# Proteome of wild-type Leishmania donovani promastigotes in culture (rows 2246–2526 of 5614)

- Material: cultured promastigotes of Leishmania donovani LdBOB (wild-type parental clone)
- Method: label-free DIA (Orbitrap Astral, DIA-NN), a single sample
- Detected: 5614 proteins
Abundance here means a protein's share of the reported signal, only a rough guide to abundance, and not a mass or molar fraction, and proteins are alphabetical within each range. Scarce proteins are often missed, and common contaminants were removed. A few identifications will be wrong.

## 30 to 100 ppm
Gene,Protein id,Description
CGC20_0325,A0A3S7X912,"RNA binding protein, putative"
CGC20_10555,A0A3Q8IU22,Protein kinase domain family protein
CGC20_1150,A0A3S5H5Z1,"Qa-SNARE protein, putative"
CGC20_11795,A0A504XYH1,FCP1 homology domain-containing protein
CGC20_13705,A0A3S7X1D1,Hypothetical_protein_conserved
CGC20_1435,A0A3Q8IE64,VIT family protein
CGC20_17185,A0A3Q8I9N9,Glycosyltransferase 25 (LPS biosynthesis protein) family protein
CGC20_17705,A0A3S5H7C5,Hypothetical_protein_conserved
CGC20_17905,A0A3Q8IBL8,Hypothetical_protein_conserved
CGC20_18730,A0A3S7XCG1,"ATPase, putative"
CGC20_18740,A0A3S7XCD1,F2o10.10 protein-like protein
CGC20_18755,A0A3S7XCC2,Cap-specific mRNA (nucleoside-2'-O-)-methyltransferase 1
CGC20_19580,A0A3Q8IWE4,Vacuolar protein sorting-associated protein 28 homolog
CGC20_20820,A0A3Q8IFT3,Ankyrin repeats (3 copies) family protein
CGC20_21620,A0A3S7WQF2,Amidinotransferase family protein
CGC20_22820,A0A3Q8IBR2,"WD domain, G-beta repeat family protein"
CGC20_23675,A0A3S5H6L3,Uncharacterized protein
CGC20_25155,A0A504XTU0,2-(3-amino-3-carboxypropyl)histidine synthase subunit 1
CGC20_25330,A0A3S7X2E9,AP complex subunit sigma
CGC20_25510,A0A3Q8IH82,protein-disulfide reductase
CGC20_2585,A0A3Q8IF60,Phosphatidylethanolaminen-methyltransferase-lik e protein
CGC20_26260,A0A3Q8IBW1,Protein phosphatase
CGC20_27495,A0A3S7XBS2,"3' exoribonuclease family, domain 1 protein"
CGC20_28975,A0A3Q8INM9,"Ribosomal protein S5, C-terminal domain containing protein, putative"
CGC20_29095,A0A3Q8IVW6,Hypothetical_protein_conserved
CGC20_29850,A0A3Q8IQD0,mRNA (guanine-N(7))-methyltransferase
CGC20_29900,A0A3S7XAD8,Hypothetical_protein_conserved
CGC20_30415,A0A3S5H6V6,Endonuclease/Exonuclease/phosphatase family protein
CGC20_30800,A0A3S7WRL3,TPR repeat family protein
CGC20_30930,A0A3Q8I937,Hypothetical_protein_conserved
CGC20_31785,A0A3S7WVT6,Uncharacterized protein
CGC20_32715,A0A3Q8IE56,Cupin-like domain family protein
CGC20_32995,A0A3S7X0I8,Stress responsive A/B Barrel Domain family protein
CGC20_33500,A0A504XH81,Uncharacterized protein
CGC20_33890,A0A3S7X5E5,Vacuolar protein sorting-associated protein 29
CGC20_34820,A0A3S7X611,"SNAP protein, putative"
CGC20_34955,A0A3Q8ITL0,glutamate-5-semialdehyde dehydrogenase
CGC20_36890,A0A3S5H6Y9,Trafficking protein particle complex subunit
CGC20_36945,A0A3Q8I9J9,Hypothetical_protein_conserved
CGC20_36955,A0A3S7WU56,Hypothetical_protein_conserved
CGC20_39190,A0A3Q8IEA6,Hypothetical_protein_conserved
CGC20_39550,A0A3Q8IAY4,"DnaJ domain containing protein, putative"
CGC20_4320,A0A3S5H4U0,Thioredoxin
CGC20_4325,A0A3S5H4U1,Pseudouridylate synthase-like protein
CGC20_4720,A0A3S7WZJ5,Cleavage and polyadenylation specificity factor subunit 5
CGC20_7180,A0A3S5H7M7,Mitochondrial carrier family protein
CGC20_9655,A0A504Y0V2,Phosphatidylethanolamine N-methyltransferase
CGC21_0150,A0A3S5H674,Uncharacterized protein
CGC21_0565,E9B9M9,AP-3 complex subunit delta
CGC21_0905,E9BAQ8,Ankyrin repeats (3 copies) family protein
CGC21_10070,E9B902,AP-2 complex subunit alpha
CGC21_10770,A0A3Q8IKF6,Mutt/nudix family protein-like protein
CGC21_11395,A0A3Q8IK28,Uncharacterized protein
CGC21_11480,E9BMS7,Uncharacterized protein
CGC21_11685,E9BMN7,Emp24/gp25L/p24 family/GOLD protein
CGC21_12005,A0A3Q8IEP8,"Amino acid transporter aATP11, putative"
CGC21_12195,E9BME7,Bifunctional lysine-specific demethylase and histidyl-hydroxylase
CGC21_12565,A0A3Q8IIP3,Mitochondrial RNA binding complex 1 subunit
CGC21_12575,E9BTA8,Sec1 family protein
CGC21_1280,A0A3S7WTN6,Uncharacterized protein
CGC21_12805,A0A3S7XAF4,Protein kinase domain family protein
CGC21_13275,A0A504XKF1,Major_vault_protein_putative/GeneDB:LmjF.36.1870
CGC21_13445,E9BTU0,Protein-tyrosine phosphatase 1-like protein
CGC21_13720,E9BTZ5,Importin N-terminal domain-containing protein
CGC21_13815,A0A3S7XB37,Uncharacterized protein
CGC21_13915,A0A3Q8IJI1,EF-hand domain-containing protein
CGC21_14185,A0A3S7XBD5,Uncharacterized protein
CGC21_14475,A0A3Q8IJH0,UDP-N-acetylglucosamine--dolichyl-phosphate N-acetylglucosaminephosphotransferase
CGC21_14700,E9BUJ3,Mitochondrial RNA binding complex 1 subunit
CGC21_14940,E9BUP0,Casein kinase II subunit beta
CGC21_14965,E9BUP5,VHS domain family protein
CGC21_15800,E9BGN5,Histone-binding protein RBBP4 or subunit C of CAF1 complex family protein
CGC21_16425,E9BH27,UBA/TS-N domain family protein
CGC21_16440,A0A3S5H7D4,Thioredoxin-like fold domain-containing protein
CGC21_16760,E9BH99,Cullin family protein
CGC21_16825,A0A3S7WY26,"GAF domain/TIP41-like family, putative"
CGC21_18300,E9B9U1,Phospholipid/glycerol acyltransferase domain-containing protein
CGC21_18350,A0A3S7WQL0,Uncharacterized protein
CGC21_18790,E9BEF3,SRP19 family protein
CGC21_19770,A0A3S7X563,Uncharacterized protein
CGC21_20625,E9BNW8,Ras family protein
CGC21_20730,A0A3S7X5R1,ATP-dependent RNA helicase
CGC21_20945,A0A3Q8IJH2,"Amino acid transporter, putative"
CGC21_21035,E9BP52,Phosphatidate cytidylyltransferase
CGC21_21460,E9BPE6,SHQ1 family protein
CGC21_21640,A0A3S7X140,Uncharacterized protein
CGC21_22325,E9BJP7,SANT and BTB domain-containing protein
CGC21_23015,A0A3Q8IDF2,Hypothetical_protein_conserved
CGC21_23225,A0A3S7WRD5,DUF1861 family protein
CGC21_23305,A0A3Q8I8W6,Uncharacterized protein
CGC21_23395,A0A3S7WRA1,Translation initiation factor eIF2B subunit beta
CGC21_23830,A0A3S7WQZ4,Leucine Rich repeats (2 copies) family protein
CGC21_23920,A0A3Q8I8P6,Delta-12 fatty acid desaturase
CGC21_23970,E9B8Y8,FAD binding domain family protein
CGC21_25390,E9BQG4,Uncharacterized protein
CGC21_25735,A0A3S7X7L0,CBF/Mak21 family protein
CGC21_25875,E9BQQ7,ABC transporter transmembrane region family protein
CGC21_25890,A0A504WVY9,Carnosine N-methyltransferase
CGC21_27180,A0A3Q8INT8,HECT-domain (Ubiquitin-transferase) family protein
CGC21_27355,A0A3S5H7Y1,Quinonoid dihydropteridine reductase
CGC21_28060,E9BKQ6,"Putative NAD(P)H quinone oxidoreductase, PIG3 family protein"
CGC21_28220,A0A3Q8IF58,RNA recognition motif family protein
CGC21_28685,E9BL36,Acyltransferase family protein
CGC21_28890,A0A3Q8IDZ0,"Periplasmic copper-binding protein (NosD)/Right handed beta helix region containing protein, putative"
CGC21_29475,A0A3S7WW24,Uncharacterized protein
CGC21_29575,E9BEJ6,Ribosomal RNA-processing protein 8
CGC21_29980,A0A504X5A5,Putative tRNA (cytidine(32)/guanosine(34)-2'-O)-methyltransferase
CGC21_30330,A0A3S7X102,Acyl-CoA oxidase family protein
CGC21_31400,A0A3S7X0B8,Uncharacterized protein
CGC21_31580,A0A3Q8INW1,Inosine-uridine preferring nucleoside hydrolase family protein
CGC21_3160,E9BDQ9,"DNA-directed RNA polymerase II, putative"
CGC21_32285,A0A3Q8ID19,"Electon transport protein SCO1/SCO2, putative"
CGC21_32420,A0A3Q8IPG4,Uncharacterized protein
CGC21_32640,A0A3Q8ID73,Glutamate 5-kinase
CGC21_3295,E9BDM8,"WD domain, G-beta repeat family protein"
CGC21_32990,E9BB83,DNA polymerase A family protein
CGC21_33980,A0A3S7WWD9,Hypothetical_protein_conserved
CGC21_34140,A0A3Q8IF47,DUF4833 domain-containing protein
CGC21_34605,A0A3Q8IL95,"Mitochondrial RNA binding complex 1 subunit, putative"
CGC21_35890,E9BLW8,Mitochondrial carrier protein
CGC21_36540,A0A3Q8IF34,Dynein regulatory complex subunit 3
CGC21_37365,E9BPJ4,Uncharacterized protein
CGC21_37685,A0A3Q8IME8,Hypothetical_protein_conserved
CGC21_37735,A0A3Q8IGW7,"DNA-dependent ATPase, putative"
CGC21_37825,E9BQ94,"Elongation factor 1-gamma, putative"
CGC21_37960,A0A3Q8IHG4,Thioredoxin family protein
CGC21_37990,A0A3S7X6K2,ATPase associated with various cellular activities (AAA) family protein
CGC21_38270,E9BPZ3,Small ribosomal subunit protein mS41
CGC21_4245,E9BDE8,UTP-monosaccharide-1-phosphate uridylyltransferase
CGC21_5035,A0A3S7WT52,Bifunctional NAD(P)H-hydrate repair enzyme
CGC21_6495,A0A3Q8IHY8,Putative lysine decarboxylase family protein
CGC21_6765,E9BSC4,Uncharacterized protein
CGC21_6780,A0A3S7X9A9,CS domain-containing protein
CGC21_7520,A0A3Q8IQ15,5'-deoxynucleotidase
CGC21_8770,E9BHP9,DNA polymerase alpha/epsilon subunit B family protein
CGC21_9295,A0A3S5H5F7,NUDIX domain family protein
ch36-1190,H2ALR9,Ch36-1190 protein
LDBPK_010640,E9B7C8,EF-hand domain-containing protein
LDBPK_020230,E9B7H0,Small GTP binding protein rab6-like protein
LDBPK_030070,E9B7M5,Glycerol-3-phosphate acyl transferase
LDBPK_030740,E9B7U2,Uncharacterized protein
LDBPK_040490,E9B814,Polymerase nucleotidyl transferase domain-containing protein
LDBPK_051010,A0A3S7WP82,Methyltransferase-like protein
LDBPK_051070,E9B8J7,L-type lectin-like domain-containing protein
LDBPK_060040,E9B8L5,Large ribosomal subunit protein mL46
LDBPK_060980,E9B8V8,glutamine--fructose-6-phosphate transaminase (isomerizing)
LDBPK_061020,E9B8W2,Guanine nucleotide-binding protein subunit beta-like protein
LDBPK_070120,E9B908,Uncharacterized protein
LDBPK_070630,E9B956,"Molybdopterin guanine dinucleotide synthesis protein B, putative"
LDBPK_070780,E9B969,Topoisomerase-related function protein-like protein
LDBPK_070930,E9B984,Phosphoacetylglucosamine mutase
LDBPK_080010,E9B9M1,Structural maintenance of chromosomes protein
LDBPK_080580,E9B9G3,Uncharacterized protein
LDBPK_080630,E9B9G8,Uncharacterized protein
LDBPK_080820,E9B9I4,SET_domain_containing_protein_putative/Pfam:PF008 56
LDBPK_090480,E9B9T5,"Plus-3 domain/Zinc finger, C3HC4 type (RING finger) containing protein, putative"
LDBPK_090580,E9B9U5,"Leucine-rich repeat protein, putative"
LDBPK_090770,E9B9W4,"Cleavage and polyadenylation specificity factor 30 kDa subunit, putative"
LDBPK_091040,E9B9Z0,Uncharacterized protein
LDBPK_091200,E9BA05,PITH domain-containing protein
LDBPK_091240,E9BA09,Uncharacterized protein
LDBPK_091600,E9BA45,Uncharacterized protein
LDBPK_100600,A0A3Q8IH71,Hypothetical_protein_conserved
LDBPK_100630,A0A3S5H6G3,"Chromatin assembly factor 1 subunit A, putative"
LDBPK_110400,E9BAM8,Tubulin-tyrsoine ligase-like protein
LDBPK_110890,E9BAS7,Leucine Rich repeat family protein
LDBPK_120400,E9BB20,UTP23 sensor motif region domain-containing protein
LDBPK_120800,E9BB62,Uncharacterized protein
LDBPK_130010,E9BB76,Guanine nucleotide-binding protein subunit beta-like protein
LDBPK_130250,A0A3Q8ICS9,Hypothetical_protein_conserved
LDBPK_131620,E9BBN4,"Ras-like small GTPase, putative"
LDBPK_140100,E9BBP5,Calponin-homology (CH) domain-containing protein
LDBPK_140300,E9BBR5,Uncharacterized protein
LDBPK_140860,A0A3S7WT08,Hypothetical_protein_conserved
LDBPK_141300,E9BC12,Uncharacterized protein
LDBPK_150540,E9BC95,"Ecotin, putative"
LDBPK_151320,E9BCH1,"Ubiquitin hydrolase, putative"
LDBPK_160320,E9BCN6,tRNA (guanine(37)-N1)-methyltransferase
LDBPK_160350,E9BCN9,cholestenol Delta-isomerase
LDBPK_160390,E9BCP3,"Tubulin tyrosine ligase, putative"
LDBPK_160460,E9BCQ0,Uncharacterized protein
LDBPK_161180,E9BCX2,WW domain-containing protein
LDBPK_161410,E9BCZ3,Uncharacterized protein
LDBPK_170130,E9BD37,adenylate cyclase
LDBPK_170450,E9BD66,RING-type domain-containing protein
LDBPK_170510,E9BD72,DnaJ_domain_containing_protein_putative/Pfam:PF00 226
LDBPK_180060,A0A3Q8IE44,Hypothetical_protein_conserved
LDBPK_180380,E9BDL9,Hypothetical_protein_conserved
LDBPK_180570,E9BDN8,Abnormal spindle-like microcephaly-associated protein ASH domain-containing protein
LDBPK_180580,A0A3S7WUX8,"Peroxisomal enoyl-coa hydratase, putative"
LDBPK_190270,E9BE23,"Sarcalumenin, putative"
LDBPK_190750,E9BE70,Uncharacterized protein
LDBPK_191450,E9BED4,RNA uridylyltransferase
LDBPK_191600,E9BEF0,"ELMO/CED-12 family, putative"
LDBPK_200140,E9BEG2,MORN repeat family protein
LDBPK_200890,A0A3Q8IBQ8,Transcription elongation factor 1 homolog
LDBPK_201530,E9BEV2,"Zinc-binding phosphatase, putative"
LDBPK_210920,E9BF78,Plectin
LDBPK_211860,E9BFH2,"Choline dehydrogenase, like protein"
LDBPK_220380,E9BFQ7,"TFIIS helical bundle-like domain containing protein, putative"
LDBPK_220470,E9BFR6,"Acetyltransferase (GNAT) domain/Acetyltransferase (GNAT) family, putative"
LDBPK_220510,E9BFS0,Uncharacterized protein
LDBPK_220630,E9BFT2,non-specific serine/threonine protein kinase
LDBPK_220830,A0A3Q8IBG5,"UDP-galactose transporter, putative"
LDBPK_220960,E9BFW2,"Adaptor complex AP-1 medium subunit, putative"
LDBPK_231080,E9BGC6,Protein arginine methyltransferase NDUFAF7
LDBPK_231720,E9BGI6,Paladin
LDBPK_240610,E9BGS3,Nucleolar pre-ribosomal-associated protein 1 N-terminal domain-containing protein
LDBPK_240730,A0A3Q8ICY5,Mitochondrial import inner membrane translocase subunit
LDBPK_241890,E9BH51,"Short chain dehydrogenase/reductase, putative"
LDBPK_251470,A0A3S7WZA7,Intraflagellar transport protein A1
LDBPK_251930,E9BHU7,Guanine nucleotide-binding protein subunit beta-like protein
LDBPK_251980,E9BHV2,"Phosphopantothenate--cysteine ligase, putative"
LDBPK_260010,A0A3Q8ICP6,"Lsm7p protein, putative"
LDBPK_260570,E9BI70,Uncharacterized protein
LDBPK_261000,E9BIB2,"Dynein heavy chain, putative"
LDBPK_261120,E9BIC4,"Mitochondrial RNA binding complex 1 subunit, putative"
LDBPK_261460,E9BIF8,Conserved oligomeric Golgi complex subunit 7
LDBPK_261510,A0A3Q8IC83,"RNA binding protein, putative"
LDBPK_262210,E9BIN2,Integral membrane protein
LDBPK_262630,E9BIS4,Uncharacterized protein
LDBPK_270260,E9BIW0,Flap endonuclease 1
LDBPK_271650,E9BJ95,"Dynein heavy chain, putative"
LDBPK_272170,A0A3Q8IDJ6,"EMG1/NEP1 methyltransferase, putative"
LDBPK_280960,E9BKD4,Uncharacterized protein
LDBPK_281030,E9BKE1,Oxidoreductase-like protein
LDBPK_281200,A0A3S7X1F3,"Ubiquitin family, putative"
LDBPK_281790,E9BJQ0,Uncharacterized protein
LDBPK_282260,E9BJU7,Cullin family profile domain-containing protein
LDBPK_282680,E9BJY8,Uncharacterized protein
LDBPK_282790,E9BJZ9,"Leucine-rich repeat protein, putative"
LDBPK_283030,A0A3S7X1Y4,Hypothetical_protein_conserved
LDBPK_290220,A0A3Q8IBA6,Hypothetical_protein_conserved
LDBPK_290250,E9BKH1,non-specific serine/threonine protein kinase
LDBPK_291200,E9BKR6,Uncharacterized protein
LDBPK_292210,E9BL18,AAA domain family protein
LDBPK_292560,A0A3Q8IBN6,"Heat shock protein 20, putative"
LDBPK_300050,A0A3Q8IJ33,"MATH domain containing protein, putative"
LDBPK_300060,E9BLA1,Hypothetical_protein_conserved
LDBPK_300150,E9BLB0,"Leucine-rich repeat protein, putative"
LDBPK_300280,E9BLC3,"LIM domain containing protein, putative"
LDBPK_301190,A0A3Q8IEQ3,Hypothetical_protein_conserved
LDBPK_301760,E9BLR9,TOG domain-containing protein
LDBPK_302320,A0A3S7X3J4,Hypothetical_protein_conserved
LDBPK_303370,E9BM80,BAR domain-containing protein
LDBPK_303770,E9BMC0,"CPSF-domain protein, putative"
LDBPK_311460,E9BMS0,Pentamidine resistance protein 1
LDBPK_311560,E9BMT0,non-specific serine/threonine protein kinase
LDBPK_311730,E9BMU7,Uncharacterized protein
LDBPK_312230,E9BMZ4,ARM-like helical domain-containing protein
LDBPK_313290,E9BN99,Cilia- and flagella-associated protein 43
LDBPK_320360,E9BNE1,Uncharacterized protein
LDBPK_320540,A0A3S7X551,"LEM3 (Ligand-effect modulator 3) family / CDC50 family, putative"
LDBPK_320900,E9BNJ4,RRM domain-containing protein
LDBPK_321290,E9BNN2,"ADP-ribosylation factor GTPase activating protein 1, putative"
LDBPK_330300,A0A3Q8ITT7,Cleavage stimulation factor 50 kDa subunit
LDBPK_330420,E9BPX1,"DNA mismatch repair protein MSH2, putative"
LDBPK_331320,A0A3S7X6N8,"Mitochondrial RNA binding protein, putative"
LDBPK_332170,E9BQE7,Protein HGH1 homolog
LDBPK_332240,A0A3S7X700,"HIT zinc finger containing protein, putative"
LDBPK_333000,E9BPN8,"Cysteine peptidase, Clan CA, family C51, putative"
LDBPK_343030,E9BRA1,"Putative pyruvate/indole-pyruvate carboxylase, putative"
LDBPK_350090,A0A3Q8IFY1,Hypothetical_protein_conserved
LDBPK_352590,E9BSC9,"RNA binding protein, putative"
LDBPK_352730,E9BSE3,"BTB/POZ domain containing protein, putative"
LDBPK_352900,E9BSG0,RNA polymerase-associated protein LEO1
LDBPK_353910,A0A3Q8IJQ8,"Nucleoside diphosphate kinase, putative"
LDBPK_354530,A0A3Q8IGN2,Sm protein F
LDBPK_355290,E9BT48,"SAC3/GANP/Nin1/mts3/eIF-3 p25 family, putative"
LDBPK_360870,E9BTE6,Uncharacterized protein
LDBPK_361560,E9BTL5,Uncharacterized protein
LDBPK_363840,A0A3S7XBB4,"NUDIX hydrolase 3, putative"
LDBPK_364480,E9BUF6,Uncharacterized protein
LDBPK_364740,E9BUI2,Uncharacterized protein
LDBPK_365180,E9BUM6,2OG-Fe(II) oxygenase family protein
LDBPK_365570,E9BUR4,Uncharacterized protein
LDBPK_366130,E9BUX0,Paraflagellar rod component
LDBPK_366580,E9BV14,Serine/threonine-protein kinase TOR
LDBPK_366880,E9BV44,Uncharacterized protein
LDBPK_367220,E9BV78,"Nuclear pore complex protein (NUP155), putative"
LDBPK_367300,E9BV86,Elks delta-like protein